Ras association domain family member 2 (RASSF2), Gallus gallus [A0A1D5NWM8]

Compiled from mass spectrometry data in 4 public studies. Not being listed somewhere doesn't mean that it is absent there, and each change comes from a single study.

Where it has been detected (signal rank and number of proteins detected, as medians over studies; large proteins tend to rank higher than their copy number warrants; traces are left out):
- bursa of Fabricius (Gallus gallus with Reticuloendotheliosis virus)	#1500 of 5600 (1 study)
- DT40 cells	#1500 of 5100 (2 studies, 1500 to 1600)
- brain	#3500 of 6300 (1 study)